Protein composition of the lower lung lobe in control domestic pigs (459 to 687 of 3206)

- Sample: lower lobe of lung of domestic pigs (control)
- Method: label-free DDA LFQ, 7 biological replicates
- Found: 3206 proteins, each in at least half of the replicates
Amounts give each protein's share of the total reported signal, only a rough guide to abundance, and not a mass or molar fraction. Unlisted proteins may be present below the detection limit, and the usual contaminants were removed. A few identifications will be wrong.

SEC31A (protein transport protein Sec31A isoform X26) [XP_020957516.1]: 0.025%; CAPG (macrophage-capping protein) [XP_020942956.1]: 0.025%; MAOB (Amine oxidase [flavin-containing] B) [Q6PLK3]: 0.024%; RAB7A (ras-related protein Rab-7a isoform X1) [XP_020925095.1]: 0.024%; LOC780435 (glutathione S-transferase mu 2) [NP_001072152.1]: 0.024%; ARPC5 (actin-related protein 2/3 complex subunit 5) [NP_001127829.1]: 0.024%; PSMA5 (proteasome subunit alpha type-5) [NP_001138373.1]: 0.024%; HNRNPUL2 (heterogeneous nuclear ribonucleoprotein U-like protein 2) [XP_005660840.2]: 0.024%; EPRS1 (bifunctional glutamate/proline--tRNA ligase isoform X2) [XP_020919974.1]: 0.024%; UBE2N (ubiquitin-conjugating enzyme E2 N) [XP_005664319.2]: 0.024%; DDX3X (ATP-dependent RNA helicase DDX3X) [NP_001233132.1]: 0.024%; DNM2 (dynamin-2 isoform X17) [XP_020939475.1]: 0.024%; HNRNPAB (heterogeneous nuclear ribonucleoprotein A/B) [NP_001106165.1]: 0.024%; ATP1A1 (Sodium/potassium-transporting ATPase subunit alpha-1) [P05024]: 0.024%; SRI (sorcin isoform 2) [NP_001231072.1]: 0.024%; AP2A1 (AP-2 complex subunit alpha-1 isoform X2) [XP_020950419.1]: 0.024%; STOM (erythrocyte band 7 integral membrane protein) [XP_020923940.1]: 0.024%; ADH5 (alcohol dehydrogenase class-3) [NP_001231762.1]: 0.024%; RTCB (RNA-splicing ligase RtcB homolog) [Q19PY3]: 0.024%; EFHD2 (EF-hand domain-containing protein D2) [XP_003127676.1]: 0.024%; PHB1 (prohibitin) [XP_020922794.1]: 0.024%; PSMA6 (proteasome subunit alpha type-6) [NP_001132944.1]: 0.024%; GPD1L (glycerol-3-phosphate dehydrogenase 1-like protein) [XP_003483187.1]: 0.024%; SYNM (synemin) [XP_020954007.1]: 0.024%; PGRMC1 (Membrane-associated progesterone receptor component 1) [Q95250]: 0.023%; PSMA7 (proteasome subunit alpha type-7) [NP_001230581.1]: 0.023%.
EIF3A (eukaryotic translation initiation factor 3 subunit A) [XP_001928377.1]: 0.023%; MYO1B (unconventional myosin-Ib isoform X6) [XP_020931625.1]: 0.023%; DCTN1 (dynactin subunit 1 isoform X11) [XP_020943018.1]: 0.023%; ILF2 (interleukin enhancer-binding factor 2) [XP_005663466.1]: 0.023%; ACO1 (cytoplasmic aconitate hydratase) [XP_003357777.1]: 0.023%; EHD1 (EH domain-containing protein 1) [XP_020938530.1]: 0.023%; SH3BGRL3 (SH3 domain-binding glutamic acid-rich-like protein 3) [XP_020951286.1]: 0.023%; EMILIN1 (EMILIN-1 isoform X1) [XP_003125351.2]: 0.023%; PSME2 (Proteasome activator complex subunit 2) [Q863Z0]: 0.023%; ETFA (electron transfer flavoprotein subunit alpha, mitochondrial) [NP_001231332.1]: 0.023%; GLRX (Glutaredoxin-1) [P12309]: 0.023%; EHD4 (EH domain-containing protein 4) [XP_020953010.1]: 0.023%; DBNL (drebrin-like protein isoform X2) [XP_005673383.1]: 0.023%; SARS1 (serine--tRNA ligase, cytoplasmic) [XP_001925705.4]: 0.023%; TXNDC5 (thioredoxin domain-containing protein 5) [XP_020955819.1]: 0.023%; GNB2 (guanine nucleotide-binding protein G(I)/G(S)/G(T) subunit beta-2) [XP_020941908.1]: 0.023%; ITGA1 (integrin alpha-1) [XP_020932428.1]: 0.023%; CAVIN3 (protein kinase C delta-binding protein) [XP_003357187.1]: 0.023%; CORO1C (coronin-1C) [XP_001929380.1]: 0.023%; CTTN (src substrate cortactin isoform X2) [XP_020938314.1]: 0.023%; DSTN (Destrin) [P60982]: 0.022%; SFTPA1 (Pulmonary surfactant-associated protein A) [P49874]: 0.022%; ATP2A2 (Sarcoplasmic/endoplasmic reticulum calcium ATPase 2) [P11607]: 0.022%; ARF4 (ADP-ribosylation factor 4) [NP_001041537.1]: 0.022%; FERMT3 (fermitin family homolog 3) [XP_003122642.2]: 0.022%; SNX2 (sorting nexin-2 isoform X2) [XP_013842153.1]: 0.022%.
PTPN6 (tyrosine-protein phosphatase non-receptor type 6 isoform X2) [XP_003355638.1]: 0.022%; TMEM43 (transmembrane protein 43) [XP_020925039.1]: 0.022%; SUCLG2 (succinate--CoA ligase subunit beta, mitochondrial isoform X1) [XP_003132357.4]: 0.022%; XPO1 (exportin-1 isoform X1) [XP_020943143.1]: 0.022%; FKBP4 (peptidyl-prolyl cis-trans isomerase FKBP4) [NP_001182266.1]: 0.022%; VASP (vasodilator-stimulated phosphoprotein isoform X4) [XP_020950221.1]: 0.022%; SNRNP200 (U5 small nuclear ribonucleoprotein 200 kDa helicase isoform X1) [XP_020942757.1]: 0.022%; PSMA1 (proteasome subunit alpha type-1) [XP_003123013.1]: 0.022%; SLC9A3R2 (Na(+)/H(+) exchange regulatory cofactor NHE-RF2) [NP_001131111.1]: 0.022%; APOB (apolipoprotein B-100 isoform X1) [XP_020941351.1]: 0.022%; DIAPH1 (protein diaphanous homolog 1 isoform X2) [XP_020933504.1]: 0.021%; CAPZA2 (F-actin-capping protein subunit alpha-2) [NP_001090924.1]: 0.021%; CES1 (liver carboxylesterase isoform X1) [XP_020949216.1]: 0.021%; LIMCH1 (LIM and calponin homology domains-containing protein 1) [XP_020956816.1]: 0.021%; GSTO1 (Glutathione S-transferase omega-1) [Q9N1F5]: 0.021%; SORBS1 (sorbin and SH3 domain-containing protein 1 isoform X16) [XP_020929802.1]: 0.021%; STAT3 (Signal transducer and activator of transcription 3) [Q19S50]: 0.021%; UQCRC1 (cytochrome b-c1 complex subunit 1, mitochondrial isoform X4) [XP_001926664.3]: 0.021%; DDX1 (ATP-dependent RNA helicase DDX1) [XP_020943481.1]: 0.021%; MYO1D (unconventional myosin-Id isoform X3) [XP_020923106.1]: 0.021%; EIF4A2 (eukaryotic initiation factor 4A-II) [NP_001093665.1]: 0.021%; LOC100622780 (lamina-associated polypeptide 2 isoform X1) [XP_020937606.1]: 0.021%; EIF4H (eukaryotic translation initiation factor 4H isoform 2) [NP_001230377.1]: 0.021%; COPB1 (Coatomer subunit beta) [D2SW95]: 0.021%; ABHD14B (protein ABHD14B) [XP_020924534.1]: 0.021%; DYSF (dysferlin) [XP_013851496.2]: 0.021%.
ARHGAP1 (rho GTPase-activating protein 1 isoform X2) [XP_020940899.1]: 0.021%; EEF1B (Elongation factor 1-beta) [P29412]: 0.021%; HADHB (trifunctional enzyme subunit beta, mitochondrial) [NP_001335901.1]: 0.021%; RHOA (transforming protein RhoA isoform X1) [XP_020924181.1]: 0.021%; TUFM (elongation factor Tu, mitochondrial) [XP_003124563.3]: 0.021%; PFKL (ATP-dependent 6-phosphofructokinase, liver type) [XP_020927169.1]: 0.02%; SLC25A3 (phosphate carrier protein, mitochondrial) [NP_001157984.1]: 0.02%; SCPEP1 (retinoid-inducible serine carboxypeptidase) [XP_005657025.1]: 0.02%; ACTR1A (alpha-centractin) [XP_001928912.1]: 0.02%; TMOD3 (tropomodulin-3) [NP_999459.1]: 0.02%; RPS7 (40S ribosomal protein S7) [XP_005662840.1]: 0.02%; HMGB2 (High mobility group protein B2) [P17741]: 0.02%; F2 (Prothrombin) [Q19AZ8]: 0.02%; RNPEP (aminopeptidase B) [XP_020920186.1]: 0.02%; FUS (RNA-binding protein FUS isoform X1) [XP_013851035.1]: 0.02%; ATP5PO (ATP synthase peripheral stalk subunit OSCP, mitochondrial) [Q2EN81]: 0.02%; ATP5PD (ATP synthase subunit d, mitochondrial) [NP_001231613.1]: 0.02%; COL18A1 (collagen alpha-1(XVIII) chain isoform X8) [XP_020927196.1]: 0.02%; COL4A2 (collagen alpha-2(IV) chain) [XP_020921568.1]: 0.02%; SERPINC1 (antithrombin-III precursor) [NP_001123430.1]: 0.02%; HSD17B10 (3-hydroxyacyl-CoA dehydrogenase type-2 isoform X1) [XP_003135175.1]: 0.02%; ADD1 (alpha-adducin) [XP_013833946.2]: 0.02%; GMFG (glia maturation factor gamma isoform X1) [XP_003133258.2]: 0.02%; ELAVL1 (ELAV-like protein 1) [NP_001182263.1]: 0.02%; NES (nestin) [XP_005663322.1]: 0.02%; RDX (Radixin) [P26044]: 0.02%.
C5 (complement C5a anaphylatoxin precursor) [NP_001001646.1]: 0.02%; CLU (Clusterin) [Q29549]: 0.02%; NEXN (nexilin isoform X5) [XP_020952103.1]: 0.02%; DCTN2 (Dynactin subunit 2) [A0A5G2QD80]: 0.02%; COPB2 (coatomer subunit beta) [XP_020925190.1]: 0.019%; PSMD2 (26S proteasome non-ATPase regulatory subunit 2) [NP_001230406.1]: 0.019%; CFH (complement factor H isoform X2) [XP_020937502.1]: 0.019%; PRX (periaxin) [XP_003355974.3]: 0.019%; KANK2 (KN motif and ankyrin repeat domain-containing protein 2 isoform X1) [XP_020939515.1]: 0.019%; PSMA3 (proteasome subunit alpha type-3) [XP_001928025.1]: 0.019%; UGGT1 (UDP-glucose:glycoprotein glucosyltransferase 1 isoform X1) [XP_020931600.1]: 0.019%; ITIH2 (Inter-alpha-trypsin inhibitor heavy chain H2) [O02668]: 0.019%; HDLBP (vigilin) [XP_020930925.1]: 0.019%; PPA1 (inorganic pyrophosphatase) [XP_001925115.3]: 0.019%; DARS1 (aspartate--tRNA ligase, cytoplasmic isoform X1) [XP_003133314.1]: 0.019%; USP5 (ubiquitin carboxyl-terminal hydrolase 5 isoform X3) [XP_001925819.3]: 0.019%; ITIH1 (Inter-alpha-trypsin inhibitor heavy chain H1) [Q29052]: 0.019%; GYG1 (glycogenin-1 isoform X2) [XP_020925256.1]: 0.019%; LCN2 (neutrophil gelatinase-associated lipocalin precursor) [NP_001231339.1]: 0.019%; CYB5A (Cytochrome b5) [P00172]: 0.019%; KTN1 (kinectin isoform X1) [XP_020941164.1]: 0.019%; COPG1 (coatomer subunit gamma-1) [XP_020925076.1]: 0.019%; ESD (S-formylglutathione hydrolase) [Q9GJT2]: 0.019%; PSMA4 (proteasome subunit alpha type-4) [NP_001231397.1]: 0.019%; HSPB6 (heat shock protein beta-6) [XP_003127107.1]: 0.019%; GLOD4 (glyoxalase domain-containing protein 4) [XP_013835617.1]: 0.019%.
PEA15 (astrocytic phosphoprotein PEA-15) [XP_001928995.1]: 0.018%; ALDH7A1 (alpha-aminoadipic semialdehyde dehydrogenase) [XP_013850523.2]: 0.018%; CRYAB (Alpha-crystallin B chain) [Q7M2W6]: 0.018%; METTL7A (methyltransferase-like protein 7A) [XP_020937378.1]: 0.018%; PECAM1 (Platelet endothelial cell adhesion molecule) [Q95242]: 0.018%; SOD3 (extracellular superoxide dismutase isoform X1) [XP_020956182.1]: 0.018%; GALM (Galactose mutarotase) [Q9GKX6]: 0.018%; UQCRC2 (cytochrome b-c1 complex subunit 2, mitochondrial) [XP_003124603.3]: 0.018%; PRDX4 (peroxiredoxin-4 isoform X1) [XP_001927404.1]: 0.018%; HGS (hepatocyte growth factor-regulated tyrosine kinase substrate isoform X4) [XP_020922099.1]: 0.018%; CRYZ (quinone oxidoreductase) [NP_001038049.1]: 0.018%; ATP6V1A (V-type proton ATPase catalytic subunit A) [Q29048]: 0.018%; MAPRE1 (microtubule-associated protein RP/EB family member 1 isoform X1) [XP_020932993.1]: 0.018%; TRIM28 (transcription intermediary factor 1-beta isoform X1) [XP_020953003.1]: 0.018%; GOT1 (Aspartate aminotransferase, cytoplasmic) [P00503]: 0.018%; S100A11 (Protein S100-A11) [P31950]: 0.018%; PHB2 (prohibitin-2) [NP_001230485.1]: 0.018%; SERPINF1 (pigment epithelium-derived factor isoform X1) [XP_020921924.1]: 0.018%; PDLIM5 (PDZ and LIM domain protein 5 isoform X8) [XP_020957414.1]: 0.018%; RPL12 (60S ribosomal protein L12) [XP_005660499.1]: 0.018%; EIF4A3 (Eukaryotic initiation factor 4A-III) [A6M931]: 0.017%; H3-3A (Histone H3.3) [Q71LE2]: 0.017%; INHCA (inhibitor of carbonic anhydrase isoform X1) [XP_020924179.1]: 0.017%; SLA-DQB1 (SLA class II histocompatibility antigen, DQ haplotype C beta chain) [P15982]: 0.017%; GATD3 (ES1 protein homolog, mitochondrial) [XP_003359054.1]: 0.017%; PRPF8 (pre-mRNA-processing-splicing factor 8) [XP_020923228.1]: 0.017%.
TTR (Transthyretin) [P50390]: 0.017%; DPP4 (Dipeptidyl peptidase 4) [P22411]: 0.017%; HCLS1 (hematopoietic lineage cell-specific protein) [XP_013836417.1]: 0.017%; AP2A2 (AP-2 complex subunit alpha-2 isoform X1) [XP_020938239.1]: 0.017%; SRSF3 (serine/arginine-rich splicing factor 3) [XP_020954305.1]: 0.017%; CDC37 (hsp90 co-chaperone Cdc37) [NP_001116568.1]: 0.017%; SCP2 (non-specific lipid-transfer protein) [NP_001161887.1]: 0.017%; NCKAP1 (nck-associated protein 1 isoform X3) [XP_003359629.1]: 0.017%; GRB2 (growth factor receptor-bound protein 2) [NP_001131100.1]: 0.017%; SF3B3 (splicing factor 3B subunit 3) [XP_020949464.1]: 0.017%; FMO1 (Flavin-containing monooxygenase 1) [P16549]: 0.017%; NUTF2 (nuclear transport factor 2) [XP_003126970.2]: 0.017%; IMMT (MICOS complex subunit MIC60 isoform X5) [XP_020942944.1]: 0.017%; MTHFD1 (C-1-tetrahydrofolate synthase, cytoplasmic isoform X1) [XP_001924364.2]: 0.017%; EIF2S3 (Eukaryotic translation initiation factor 2 subunit 3) [P20461]: 0.017%; EFEMP1 (EGF-containing fibulin-like extracellular matrix protein 1 precursor) [NP_001231190.1]: 0.017%; KIF5B (kinesin-1 heavy chain) [XP_020920464.1]: 0.017%; CYFIP1 (cytoplasmic FMR1-interacting protein 1) [XP_020931266.1]: 0.017%; EPHX1 (Epoxide hydrolase 1) [P79381]: 0.017%; ATP5F1C (ATP synthase subunit gamma, mitochondrial isoform X1) [XP_020920661.1]: 0.017%; ARCN1 (coatomer subunit delta) [XP_003357366.1]: 0.017%; RPS2 (40S ribosomal protein S2) [XP_020942455.1]: 0.017%; DLD (Dihydrolipoyl dehydrogenase, mitochondrial) [P09623]: 0.017%; FH (Fumarate hydratase, mitochondrial) [P10173]: 0.017%; PACSIN2 (protein kinase C and casein kinase substrate in neurons protein 2 isoform X1) [XP_020947081.1]: 0.017%; DPT (dermatopontin) [XP_003125697.1]: 0.017%.
TWF2 (twinfilin-2) [XP_013837221.1]: 0.016%; NAPRT (nicotinate phosphoribosyltransferase isoform X1) [XP_020946124.1]: 0.016%; RAB6A (ras-related protein Rab-6A) [NP_001230202.1]: 0.016%; LOC110258364 (cysteine-rich protein 1) [XP_020937309.1]: 0.016%; DCXR (L-xylulose reductase) [XP_020922060.1]: 0.016%; RPS21 (Small ribosomal subunit protein eS21) [P63221]: 0.016%; LXN (latexin) [XP_003358692.1]: 0.016%; MAPK1 (mitogen-activated protein kinase 1) [NP_001185851.1]: 0.016%; COL6A5 (collagen alpha-5(VI) chain isoform X2) [XP_005669321.2]: 0.016%; RHOG (rho-related GTP-binding protein RhoG isoform X1) [XP_020957600.1]: 0.016%; RAB14 (Ras-related protein Rab-14) [Q52NJ6]: 0.016%; ANP32A (acidic leucine-rich nuclear phosphoprotein 32 family member A) [XP_003121807.3]: 0.016%; TUBB6 (tubulin beta-6 chain) [XP_020951690.1]: 0.016%; TLN2 (talin-2 isoform X2) [XP_020949970.1]: 0.016%; PAK2 (serine/threonine-protein kinase PAK 2) [XP_020925797.1]: 0.016%; SEC23A (protein transport protein Sec23A) [XP_005666247.1]: 0.016%; THBS1 (thrombospondin-1 precursor) [NP_001231465.1]: 0.016%; FUBP1 (far upstream element-binding protein 1 isoform X16) [XP_020952097.1]: 0.016%; LOC100625088 (182 kDa tankyrase-1-binding protein) [XP_020937678.1]: 0.016%; RBBP4 (histone-binding protein RBBP4) [XP_013854580.1]: 0.016%; PPP2CB (serine/threonine-protein phosphatase 2A catalytic subunit beta isoform isoform X1) [XP_020931469.1]: 0.016%; PRKCSH (glucosidase 2 subunit beta isoform X1) [XP_005654813.1]: 0.016%; ANXA7 (annexin A7 isoform X2) [XP_001927837.1]: 0.016%; PSMB1 (proteasome subunit beta type-1) [NP_001231282.1]: 0.016%; NUP107 (nuclear pore complex protein Nup107 isoform X1) [XP_020947628.1]: 0.016%; SRSF1 (Serine/arginine-rich splicing factor 1) [Q3YLA6]: 0.016%.
PEPD (xaa-Pro dipeptidase) [XP_005653330.2]: 0.016%; PGLS (6-phosphogluconolactonase isoform X1) [XP_003123542.1]: 0.015%; LOC110255331 (acyl-coenzyme A thioesterase 1-like) [XP_020955153.1]: 0.015%; PPP1R12A (protein phosphatase 1 regulatory subunit 12A) [XP_020948470.1]: 0.015%; DDB1 (DNA damage-binding protein 1) [XP_003122699.2]: 0.015%; SLC4A1 (band 3 anion transport protein isoform X1) [XP_005668813.2]: 0.015%; USO1 (general vesicular transport factor p115) [XP_005666819.2]: 0.015%; MAPK3 (mitogen-activated protein kinase 3) [XP_020943678.1]: 0.015%; RAB5C (ras-related protein Rab-5C) [NP_001231183.1]: 0.015%; PRDX3 (thioredoxin-dependent peroxide reductase, mitochondrial) [NP_001231460.1]: 0.015%; RUVBL2 (ruvB-like 2) [NP_001230796.1]: 0.015%; ENO3 (Beta-enolase) [Q1KYT0]: 0.015%; TUBA1A (tubulin alpha-1A chain) [NP_001302639.1]: 0.015%; TNPO1 (transportin-1 isoform X2) [XP_003359859.2]: 0.015%; OSTF1 (Osteoclast-stimulating factor 1) [Q8MJ49]: 0.015%; MTAP (S-methyl-5-thioadenosine phosphorylase) [XP_003121927.3]: 0.015%; CAMK2D (Calcium/calmodulin-dependent protein kinase type II subunit delta) [Q95266]: 0.015%; XPO5 (exportin-5) [XP_005666094.2]: 0.015%; ERP29 (endoplasmic reticulum resident protein 29) [XP_003483480.1]: 0.015%; HP1BP3 (heterochromatin protein 1-binding protein 3 isoform X1) [XP_020953292.1]: 0.015%; TXNL1 (thioredoxin-like protein 1) [NP_001231205.1]: 0.015%.